**Oryza sativa P0006C08.29-1, Reticulon-like protein**

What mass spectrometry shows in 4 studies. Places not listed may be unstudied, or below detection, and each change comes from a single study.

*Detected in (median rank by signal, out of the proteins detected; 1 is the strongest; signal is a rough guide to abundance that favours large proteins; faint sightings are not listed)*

seed | no. 680 of 6000 (1 study)
seedling | no. 1600 of 4200 (1 study)
leaf | no. 3400 of 7800 (3 studies, 700 to 7000)